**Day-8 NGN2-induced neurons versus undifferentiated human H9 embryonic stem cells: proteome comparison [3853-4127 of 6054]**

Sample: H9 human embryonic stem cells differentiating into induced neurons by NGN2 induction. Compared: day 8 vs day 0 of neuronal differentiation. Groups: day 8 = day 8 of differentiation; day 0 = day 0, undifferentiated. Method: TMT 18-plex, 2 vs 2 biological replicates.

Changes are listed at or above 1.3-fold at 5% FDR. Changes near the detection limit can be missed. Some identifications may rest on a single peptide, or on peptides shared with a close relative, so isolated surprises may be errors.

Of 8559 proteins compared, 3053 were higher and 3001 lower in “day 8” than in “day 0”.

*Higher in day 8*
gene	name	factor	same direction in	q
BCL7C	B-cell CLL/lymphoma 7 protein family member C	1.8-fold	2/2	5e-05
MYO10	Unconventional myosin-X	1.8-fold	2/2	2e-06
DNALI1	Axonemal dynein light intermediate polypeptide 1	1.8-fold	2/2	7e-05
RHOT1	Mitochondrial Rho GTPase 1	1.8-fold	2/2	1e-06
PRKRA	Interferon-inducible double-stranded RNA-dependent protein kinase activator A	1.8-fold	2/2	1e-06
NDFIP1	NEDD4 family-interacting protein 1	1.8-fold	2/2	0.0004
MICOS13	MICOS complex subunit MIC13	1.8-fold	2/2	7e-06
BCL2L11	Bcl-2-like protein 11	1.8-fold	2/2	0.0001
TUBGCP5	Gamma-tubulin complex component 5	1.8-fold	2/2	7e-06
ARHGEF7	Isoform of Q14155, Rho guanine nucleotide exchange factor 7	1.8-fold	2/2	1e-06
CEP126	Centrosomal protein of 126 kDa	1.8-fold	2/2	0.0004
TTL	Tubulin--tyrosine ligase	1.8-fold	2/2	2e-05
RELL1	RELT-like protein 1	1.8-fold	2/2	0.0002
MTMR3	Phosphatidylinositol-3,5-bisphosphate 3-phosphatase MTMR3	1.8-fold	2/2	1e-06
RABGGTA	Geranylgeranyl transferase type-2 subunit alpha	1.8-fold	2/2	2e-06
ACTMAP	Actin maturation protease	1.8-fold	2/2	0.0001
VIPAS39	Spermatogenesis-defective protein 39 homolog	1.8-fold	2/2	4e-06
ACSS2	Acetyl-coenzyme A synthetase, cytoplasmic	1.8-fold	2/2	6e-06
COQ5	2-methoxy-6-polyprenyl-1,4-benzoquinol methylase, mitochondrial	1.8-fold	2/2	1e-06
VPS26C	Vacuolar protein sorting-associated protein 26C	1.8-fold	2/2	1e-05
ST3GAL2	CMP-N-acetylneuraminate-beta-galactosamide-alpha-2,3-sialyltransferase 2	1.8-fold	2/2	0.001
MON1B	Vacuolar fusion protein MON1 homolog B	1.8-fold	2/2	4e-06
TIGD2	Tigger transposable element-derived protein 2	1.8-fold	2/2	0.003
DROSHA	Ribonuclease 3	1.8-fold	2/2	5e-05
ERO1B	ERO1-like protein beta	1.8-fold	2/2	0.006
NHEJ1	Non-homologous end-joining factor 1	1.8-fold	2/2	6e-06
DNAJC9	DnaJ homolog subfamily C member 9	1.8-fold	2/2	4e-06
RPIA	Ribose-5-phosphate isomerase	1.8-fold	2/2	3e-06
MIER3	Mesoderm induction early response protein 3	1.7-fold	2/2	0.0001
MAP4K4	Mitogen-activated protein kinase kinase kinase kinase 4	1.7-fold	2/2	3e-06
LZTS2	Leucine zipper putative tumor suppressor 2	1.7-fold	2/2	2e-05
HDDC2	5'-deoxynucleotidase HDDC2	1.7-fold	2/2	1e-05
BCKDHB	2-oxoisovalerate dehydrogenase subunit beta, mitochondrial	1.7-fold	2/2	0.0001
TMEM53	Transmembrane protein 53	1.7-fold	2/2	0.0006
MTCH2	Mitochondrial carrier homolog 2	1.7-fold	2/2	1e-06
PYGM	Glycogen phosphorylase, muscle form	1.7-fold	2/2	6e-06
COMMD4	COMM domain-containing protein 4	1.7-fold	2/2	2e-06
SFXN1	Sideroflexin-1	1.7-fold	2/2	2e-06
PAM	Peptidyl-glycine alpha-amidating monooxygenase	1.7-fold	2/2	1e-06
DGKH	Diacylglycerol kinase eta	1.7-fold	2/2	2e-05
DCK	Deoxycytidine kinase	1.7-fold	2/2	2e-05
VPS53	Vacuolar protein sorting-associated protein 53 homolog	1.7-fold	2/2	2e-06
HIP1	Huntingtin-interacting protein 1	1.7-fold	2/2	4e-06
SSH2	Protein phosphatase Slingshot homolog 2	1.7-fold	2/2	2e-06
SNX25	Sorting nexin-25	1.7-fold	2/2	6e-06
LRRC8D	Volume-regulated anion channel subunit LRRC8D	1.7-fold	2/2	7e-06
MAVS	Mitochondrial antiviral-signaling protein	1.7-fold	2/2	2e-06
PSMD10	26S proteasome non-ATPase regulatory subunit 10	1.7-fold	2/2	1e-05
NEIL2	Endonuclease 8-like 2	1.7-fold	2/2	1e-05
DYNC1H1	Cytoplasmic dynein 1 heavy chain 1	1.7-fold	2/2	2e-06
DNAJB4	DnaJ homolog subfamily B member 4	1.7-fold	2/2	7e-06
PPP1R21	Protein phosphatase 1 regulatory subunit 21	1.7-fold	2/2	1e-06
RGS16	Regulator of G-protein signaling 16	1.7-fold	2/2	0.0004
SLC25A24	Mitochondrial adenyl nucleotide antiporter SLC25A24	1.7-fold	2/2	1e-06
SIAE	Sialate O-acetylesterase	1.7-fold	2/2	6e-06
JAGN1	Protein jagunal homolog 1	1.7-fold	2/2	3e-05
HSPA1B	Heat shock 70 kDa protein 1B	1.7-fold	2/2	3e-05
GNAI2	Guanine nucleotide-binding protein G(i) subunit alpha-2	1.7-fold	2/2	2e-06
SMAD3	Mothers against decapentaplegic homolog 3	1.7-fold	2/2	5e-05
DIABLO	Diablo IAP-binding mitochondrial protein	1.7-fold	2/2	0.0008
RPA3	Replication protein A 14 kDa subunit	1.7-fold	2/2	5e-06
PPP1R8	Nuclear inhibitor of protein phosphatase 1	1.7-fold	2/2	2e-06
HNRNPA0	Heterogeneous nuclear ribonucleoprotein A0	1.7-fold	2/2	2e-05
SYVN1	E3 ubiquitin-protein ligase synoviolin	1.7-fold	2/2	3e-06
KXD1	KxDL motif-containing protein 1	1.7-fold	2/2	0.0003
PIK3R3	Phosphatidylinositol 3-kinase regulatory subunit gamma	1.7-fold	2/2	0.0003
ERGIC1	Endoplasmic reticulum-Golgi intermediate compartment protein 1	1.7-fold	2/2	2e-06
TSG101	Tumor susceptibility gene 101 protein	1.7-fold	2/2	2e-06
SLC26A2	Sulfate transporter	1.7-fold	2/2	2e-05
IMPA1	Inositol monophosphatase 1	1.7-fold	2/2	2e-06
NUCB1	Nucleobindin-1	1.7-fold	2/2	3e-05
WDR73	Integrator complex assembly factor WDR73	1.7-fold	2/2	4e-06
PSTPIP2	Proline-serine-threonine phosphatase-interacting protein 2	1.7-fold	2/2	0.0001
NDUFB3	NADH dehydrogenase [ubiquinone] 1 beta subcomplex subunit 3	1.7-fold	2/2	4e-05
ABRAXAS2	BRISC complex subunit Abraxas 2	1.7-fold	2/2	0.0001
CTSL	Procathepsin L	1.7-fold	2/2	0.001
HEBP2	Heme-binding protein 2	1.7-fold	2/2	3e-06
ACVR1B	Activin receptor type-1B	1.7-fold	2/2	2e-05
TMEM43	Transmembrane protein 43	1.7-fold	2/2	9e-06
LSM4	U6 snRNA-associated Sm-like protein LSm4	1.7-fold	2/2	1e-05
UCHL3	Ubiquitin carboxyl-terminal hydrolase isozyme L3	1.7-fold	2/2	0.002
TMEM9B	Transmembrane protein 9B	1.7-fold	2/2	0.0004
SPTAN1	Spectrin alpha chain, non-erythrocytic 1	1.7-fold	2/2	2e-06
STARD10	START domain-containing protein 10	1.7-fold	2/2	0.0001
FAM133A	Protein FAM133A	1.7-fold	2/2	0.0008
MCEE	Methylmalonyl-CoA epimerase, mitochondrial	1.7-fold	2/2	4e-06
NDRG4	Protein NDRG4	1.7-fold	2/2	0.0002
SLC25A35	Solute carrier family 25 member 35	1.7-fold	2/2	2e-05
MTMR4	Phosphatidylinositol-3,5-bisphosphate 3-phosphatase MTMR4	1.7-fold	2/2	0.0002
CAMK2G	Calcium/calmodulin-dependent protein kinase type II subunit gamma	1.7-fold	2/2	0.0002
NDUFC2	NADH dehydrogenase [ubiquinone] 1 subunit C2	1.7-fold	2/2	1e-05
UBP1	Upstream-binding protein 1	1.7-fold	2/2	2e-06
DRAM2	DNA damage-regulated autophagy modulator protein 2	1.7-fold	2/2	7e-06
GOLGA7B	Golgin subfamily A member 7B	1.7-fold	2/2	0.0001
HIRIP3	HIRA-interacting protein 3	1.7-fold	2/2	0.0004
CYRIB	CYFIP-related Rac1 interactor B	1.7-fold	2/2	4e-06
MAPK1	Mitogen-activated protein kinase 1	1.7-fold	2/2	2e-06
PAFAH1B1	Platelet-activating factor acetylhydrolase IB subunit beta	1.7-fold	2/2	5e-06
WASH2P	WAS protein family homolog 2	1.7-fold	2/2	2e-06
SLC25A33	Solute carrier family 25 member 33	1.7-fold	2/2	0.001
SEL1L	Protein sel-1 homolog 1	1.7-fold	2/2	3e-06
SH3GLB2	Endophilin-B2	1.7-fold	2/2	2e-06
LRRC4B	Leucine-rich repeat-containing protein 4B	1.7-fold	2/2	2e-05
HTATSF1	17S U2 SnRNP complex component HTATSF1	1.7-fold	2/2	2e-06
SH3PXD2B	SH3 and PX domain-containing protein 2B	1.7-fold	2/2	2e-06
ZNF627	Zinc finger protein 627	1.7-fold	2/2	0.0001
CAMK1D	Calcium/calmodulin-dependent protein kinase type 1D	1.7-fold	2/2	1e-05
ACAD9	Complex I assembly factor ACAD9, mitochondrial	1.7-fold	2/2	2e-06
SPIN2B	Spindlin-2B	1.7-fold	2/2	3e-06
SESTD1	SEC14 domain and spectrin repeat-containing protein 1	1.7-fold	2/2	3e-06
BTBD9	BTB/POZ domain-containing protein 9	1.7-fold	2/2	0.0003
KCTD6	BTB/POZ domain-containing protein KCTD6	1.7-fold	2/2	0.0003
PSME1	Proteasome activator complex subunit 1	1.7-fold	2/2	0.0003
TMEM120A	Transmembrane protein 120A	1.7-fold	2/2	1e-05
FSCN1	Fascin	1.7-fold	2/2	4e-06
COX6C	Cytochrome c oxidase subunit 6C	1.7-fold	2/2	3e-06
GNE	Bifunctional UDP-N-acetylglucosamine 2-epimerase/N-acetylmannosamine kinase	1.7-fold	2/2	2e-06
TMED4	Transmembrane emp24 domain-containing protein 4	1.7-fold	2/2	2e-05
SMYD3	Histone-lysine N-methyltransferase SMYD3	1.7-fold	2/2	2e-06
TBC1D10A	TBC1 domain family member 10A	1.7-fold	2/2	7e-05
PANK4	4'-phosphopantetheine phosphatase	1.7-fold	2/2	2e-05
CEP97	Centrosomal protein of 97 kDa	1.7-fold	2/2	8e-06
SLC25A12	Electrogenic aspartate/glutamate antiporter SLC25A12, mitochondrial	1.7-fold	2/2	3e-06
PLCL2	Inactive phospholipase C-like protein 2	1.7-fold	2/2	2e-05
HARBI1	Putative nuclease HARBI1	1.7-fold	2/2	0.02
VPS33A	Vacuolar protein sorting-associated protein 33A	1.7-fold	2/2	2e-06
GLOD4	Glyoxalase domain-containing protein 4	1.7-fold	2/2	2e-05
ATP6V1B2	V-type proton ATPase subunit B, brain isoform	1.7-fold	2/2	2e-06
TRIM44	Tripartite motif-containing protein 44	1.7-fold	2/2	3e-06
RRAGA	Ras-related GTP-binding protein A	1.7-fold	2/2	7e-06
RPS6KB1	Ribosomal protein S6 kinase beta-1	1.7-fold	2/2	2e-06
NAV1	Neuron navigator 1	1.7-fold	2/2	2e-06
SEPTIN8	Septin-8	1.7-fold	2/2	3e-06
UNK	RING finger protein unkempt homolog	1.7-fold	2/2	0.0003
RCOR3	REST corepressor 3	1.7-fold	2/2	2e-06
NIPSNAP1	Protein NipSnap homolog 1	1.7-fold	2/2	5e-06
SH3BP5L	SH3 domain-binding protein 5-like	1.7-fold	2/2	1e-05

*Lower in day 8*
gene	description	factor	same direction in	q
LRIF1	Ligand-dependent nuclear receptor-interacting factor 1	1.7-fold	2/2	3e-06
RPS3	Small ribosomal subunit protein uS3	1.7-fold	2/2	2e-06
MYBL2	Myb-related protein B	1.7-fold	2/2	2e-06
CPM	Carboxypeptidase M	1.7-fold	2/2	0.001
XPO5	Exportin-5	1.7-fold	2/2	2e-06
SCAF1	Splicing factor, arginine/serine-rich 19	1.7-fold	2/2	2e-06
METTL15	12S rRNA N(4)-cytidine methyltransferase METTL15	1.7-fold	2/2	2e-05
CCDC6	Coiled-coil domain-containing protein 6	1.7-fold	2/2	2e-06
IDH1	Isocitrate dehydrogenase [NADP] cytoplasmic	1.7-fold	2/2	3e-06
EZR	Ezrin	1.7-fold	2/2	3e-06
RIPK1	Receptor-interacting serine/threonine-protein kinase 1	1.7-fold	2/2	2e-06
TXNL4A	Thioredoxin-like protein 4A	1.7-fold	2/2	2e-06
AXIN1	Axin-1	1.7-fold	2/2	4e-05
MCM6	DNA replication licensing factor MCM6	1.7-fold	2/2	2e-06
TSEN54	tRNA-splicing endonuclease subunit Sen54	1.7-fold	2/2	2e-06
DOT1L	Histone-lysine N-methyltransferase, H3 lysine-79 specific	1.7-fold	2/2	8e-05
FAM136A	Protein FAM136A	1.7-fold	2/2	0.0001
GOSR1	Golgi SNAP receptor complex member 1	1.7-fold	2/2	4e-06
NCAPG2	Condensin-2 complex subunit G2	1.7-fold	2/2	2e-06
RPS25	Small ribosomal subunit protein eS25	1.7-fold	2/2	0.0007
AP3M2	AP-3 complex subunit mu-2	1.7-fold	2/2	0.003
SYT1	Synaptotagmin-1	1.7-fold	2/2	4e-06
STK36	Serine/threonine-protein kinase 36	1.7-fold	2/2	0.0002
COL22A1	Collagen alpha-1(XXII) chain	1.7-fold	2/2	0.0004
TRIP13	Pachytene checkpoint protein 2 homolog	1.7-fold	2/2	2e-06
FDFT1	Squalene synthase	1.7-fold	2/2	2e-06
DHX36	ATP-dependent DNA/RNA helicase DHX36	1.7-fold	2/2	2e-06
DPAGT1	UDP-N-acetylglucosamine--dolichyl-phosphate N-acetylglucosaminephosphotransferase	1.7-fold	2/2	4e-05
KIZ	Centrosomal protein kizuna	1.7-fold	2/2	0.002
DMAC1	Distal membrane-arm assembly complex protein 1	1.7-fold	2/2	2e-05
MCM9	DNA helicase MCM9	1.7-fold	2/2	3e-05
GLMN	Glomulin	1.7-fold	2/2	2e-06
SALL3	Sal-like protein 3	1.7-fold	2/2	5e-05
NCAPH	Condensin complex subunit 2	1.7-fold	2/2	2e-06
TOP3B	DNA topoisomerase 3-beta-1	1.7-fold	2/2	2e-06
XPO1	Exportin-1	1.7-fold	2/2	2e-06
PTRH2	Peptidyl-tRNA hydrolase 2, mitochondrial	1.7-fold	2/2	6e-06
CHD8	Chromodomain-helicase-DNA-binding protein 8	1.7-fold	2/2	2e-06
RMI1	RecQ-mediated genome instability protein 1	1.7-fold	2/2	1e-05
NPM3	Nucleoplasmin-3	1.7-fold	2/2	0.0002
RPL5	Large ribosomal subunit protein uL18	1.7-fold	2/2	3e-06
DPH6	Diphthine--ammonia ligase	1.7-fold	2/2	8e-06
FTSJ1	tRNA (cytidine(32)/guanosine(34)-2'-O)-methyltransferase	1.7-fold	2/2	3e-05
RPS12	Small ribosomal subunit protein eS12	1.7-fold	2/2	2e-06
HSPA4	Heat shock 70 kDa protein 4	1.7-fold	2/2	9e-06
GINS2	DNA replication complex GINS protein PSF2	1.7-fold	2/2	7e-06
RPS20	Small ribosomal subunit protein uS10	1.7-fold	2/2	7e-05
HSPH1	Heat shock protein 105 kDa	1.7-fold	2/2	2e-06
POLA1	DNA polymerase alpha catalytic subunit	1.7-fold	2/2	2e-05
MRPS23	Small ribosomal subunit protein mS23	1.7-fold	2/2	2e-06
ERF	ETS domain-containing transcription factor ERF	1.7-fold	2/2	5e-05
DSCC1	Sister chromatid cohesion protein DCC1	1.7-fold	2/2	6e-06
RFC4	Replication factor C subunit 4	1.7-fold	2/2	6e-06
MTARC1	Mitochondrial amidoxime-reducing component 1	1.7-fold	2/2	6e-06
SPTLC2	Serine palmitoyltransferase 2	1.7-fold	2/2	3e-06
ACAD11	Acyl-CoA dehydrogenase family member 11	1.7-fold	2/2	2e-05
CACYBP	Calcyclin-binding protein	1.7-fold	2/2	5e-06
ABCE1	ATP-binding cassette sub-family E member 1	1.7-fold	2/2	2e-06
FES	Tyrosine-protein kinase Fes/Fps	1.7-fold	2/2	0.002
A0A0B4J2A0	readthrough, FGGY_N domain-containing protein	1.7-fold	2/2	2e-06
TMEM59	Transmembrane protein 59	1.7-fold	2/2	3e-05
UIMC1	BRCA1-A complex subunit RAP80	1.7-fold	2/2	0.0003
BRPF3	Bromodomain and PHD finger-containing protein 3	1.7-fold	2/2	0.0005
UBE2O	(E3-independent) E2 ubiquitin-conjugating enzyme	1.7-fold	2/2	2e-06
ZNF564	Zinc finger protein 564	1.7-fold	2/2	0.006
PEX1	Peroxisomal ATPase PEX1	1.7-fold	2/2	4e-06
SDHAF3	Succinate dehydrogenase assembly factor 3, mitochondrial	1.7-fold	2/2	6e-05
HM13	Signal peptide peptidase	1.7-fold	2/2	6e-06
SWI5	DNA repair protein SWI5 homolog	1.7-fold	2/2	0.0003
UBE2Z	Ubiquitin-conjugating enzyme E2 Z	1.7-fold	2/2	1e-05
CHLSN	Protein cholesin	1.7-fold	2/2	0.03
PHGDH	D-3-phosphoglycerate dehydrogenase	1.7-fold	2/2	3e-06
OTUD3	OTU domain-containing protein 3	1.7-fold	2/2	0.0003
DHX15	ATP-dependent RNA helicase DHX15	1.7-fold	2/2	2e-06
TRMT44	Probable tRNA (uracil-O(2)-)-methyltransferase	1.7-fold	2/2	0.0002
RNF111	E3 ubiquitin-protein ligase Arkadia	1.7-fold	2/2	0.02
SAFB2	Scaffold attachment factor B2	1.7-fold	2/2	4e-06
SETX	Probable helicase senataxin	1.7-fold	2/2	3e-06
MYADM	Myeloid-associated differentiation marker	1.7-fold	2/2	0.0005
TRIM37	E3 ubiquitin-protein ligase TRIM37	1.7-fold	2/2	3e-05
POLR2H	DNA-directed RNA polymerases I, II, and III subunit RPABC3	1.7-fold	2/2	5e-06
BRD9	Bromodomain-containing protein 9	1.7-fold	2/2	0.0001
TOPORS	E3 ubiquitin-protein ligase Topors	1.7-fold	2/2	0.0005
PPP6R3	Serine/threonine-protein phosphatase 6 regulatory subunit 3	1.7-fold	2/2	2e-06
TAOK1	Serine/threonine-protein kinase TAO1	1.7-fold	2/2	5e-06
DDX39A	ATP-dependent RNA helicase DDX39A	1.7-fold	2/2	2e-06
ALKBH2	DNA oxidative demethylase ALKBH2	1.7-fold	2/2	0.0001
GON4L	GON-4-like protein	1.7-fold	2/2	2e-06
H1-5	Histone H1.5	1.7-fold	2/2	0.0005
RFC2	Replication factor C subunit 2	1.7-fold	2/2	5e-06
PPA1	Inorganic pyrophosphatase	1.7-fold	2/2	2e-06
CCDC18	Coiled-coil domain-containing protein 18	1.7-fold	2/2	0.01
LRRN2	Leucine-rich repeat neuronal protein 2	1.7-fold	2/2	0.0005
ZC3H3	Zinc finger CCCH domain-containing protein 3	1.7-fold	2/2	0.002
ARHGAP1	Rho GTPase-activating protein 1	1.7-fold	2/2	9e-06
KLHL13	Kelch-like protein 13	1.7-fold	2/2	5e-05
FAM234B	Protein FAM234B	1.7-fold	2/2	0.01
SUSD5	Sushi domain-containing protein 5	1.7-fold	2/2	0.0004
ZNF770	Zinc finger protein 770	1.7-fold	2/2	3e-05
BCL7B	B-cell CLL/lymphoma 7 protein family member B	1.7-fold	2/2	0.0001
CEP95	Centrosomal protein of 95 kDa	1.7-fold	2/2	0.0003
TEFM	Transcription elongation factor, mitochondrial	1.7-fold	2/2	1e-05
RBMS2	RNA-binding motif, single-stranded-interacting protein 2	1.7-fold	2/2	2e-06
KDM3A	Lysine-specific demethylase 3A	1.7-fold	2/2	2e-06
PPID	Peptidyl-prolyl cis-trans isomerase D	1.7-fold	2/2	2e-06
MKLN1	Muskelin	1.7-fold	2/2	2e-06
SYT2	Synaptotagmin-2	1.7-fold	2/2	5e-05
DTX2	Probable E3 ubiquitin-protein ligase DTX2	1.7-fold	2/2	5e-05
TEX10	Testis-expressed protein 10	1.7-fold	2/2	2e-06
HSP90B1	Endoplasmin	1.7-fold	2/2	4e-06
RPL14	Large ribosomal subunit protein eL14	1.7-fold	2/2	3e-06
ENDOG	Endonuclease G, mitochondrial	1.7-fold	2/2	5e-05
TRIM71	E3 ubiquitin-protein ligase TRIM71	1.7-fold	2/2	2e-06
CHORDC1	Cysteine and histidine-rich domain-containing protein 1	1.7-fold	2/2	2e-06
ABHD17C	Alpha/beta hydrolase domain-containing protein 17C	1.7-fold	2/2	0.003
MCRS1	Microspherule protein 1	1.7-fold	2/2	2e-06
NADK	NAD kinase	1.7-fold	2/2	2e-06
RPAP3	RNA polymerase II-associated protein 3	1.7-fold	2/2	6e-06
ATIC	Bifunctional purine biosynthesis protein ATIC	1.7-fold	2/2	2e-06
PCF11	Pre-mRNA cleavage complex 2 protein Pcf11	1.7-fold	2/2	2e-06
MAGED4	Melanoma-associated antigen D4	1.7-fold	2/2	4e-05
PTPMT1	Phosphatidylglycerophosphatase and protein-tyrosine phosphatase 1	1.7-fold	2/2	6e-06
AXIN2	Axin-2	1.7-fold	2/2	0.0009
GNG12	Guanine nucleotide-binding protein G(I)/G(S)/G(O) subunit gamma-12	1.7-fold	2/2	4e-05
UST	Uronyl 2-sulfotransferase	1.7-fold	2/2	1e-05
RBM33	RNA-binding protein 33	1.7-fold	2/2	4e-06
HEBP1	Heme-binding protein 1	1.7-fold	2/2	0.0001
MOCS1	Molybdenum cofactor biosynthesis protein 1	1.7-fold	2/2	7e-05
ZMYM6	Zinc finger MYM-type protein 6	1.7-fold	2/2	3e-05
THADA	tRNA (32-2'-O)-methyltransferase regulator THADA	1.7-fold	2/2	3e-06
HOMER2	Homer protein homolog 2	1.7-fold	2/2	1e-05
HAUS6	HAUS augmin-like complex subunit 6	1.7-fold	2/2	2e-06
VASH2	Tubulinyl-Tyr carboxypeptidase 2	1.7-fold	2/2	2e-05
MRPS34	Small ribosomal subunit protein mS34	1.7-fold	2/2	8e-05
IPO7	Importin-7	1.7-fold	2/2	2e-06
RNF2	E3 ubiquitin-protein ligase RING2	1.7-fold	2/2	0.0002
WDR77	Methylosome protein WDR77	1.7-fold	2/2	0.0001
DNAJC25	DnaJ homolog subfamily C member 25	1.7-fold	2/2	0.0004